NDUFB1, NADH dehydrogenase [ubiquinone] 1 beta subcomplex subunit 1 in Macaca mulatta

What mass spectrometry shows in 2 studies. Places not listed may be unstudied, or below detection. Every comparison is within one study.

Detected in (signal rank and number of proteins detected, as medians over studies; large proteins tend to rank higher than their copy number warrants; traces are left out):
- heart [#410 of 3300 (1 study)]
- superior temporal gyrus [#1100 of 6000 (1 study)]
- frontal pole [#1200 of 6000 (1 study)]
- adrenal gland [#1400 of 7100 (1 study)]
- hypothalamus [#1300 of 6100 (1 study)]
- kidney [#1400 of 5900 (1 study)]
- liver [#1300 of 4900 (1 study)]
- primary visual cortex [#690 of 1200 (1 study)]
- skeletal muscle [#980 of 2000 (1 study)]
- pituitary gland [#2000 of 7200 (1 study)]
- thyroid gland [#1900 of 5000 (1 study)]
- thymus [#2300 of 6800 (1 study)]
- duodenum [#2200 of 5900 (1 study)]
- fallopian tube [#2400 of 6400 (1 study)]
- facial skin [#1800 of 3400 (1 study)]
- pancreas [#2300 of 5300 (1 study)]
- ovary [#2300 of 4400 (1 study)]
- femoral vein [#2100 of 3300 (1 study)]
- spleen [#3100 of 6400 (1 study)]
- carotid artery [#2800 of 4500 (1 study)]
- hippocampus [#3900 of 5800 (1 study)]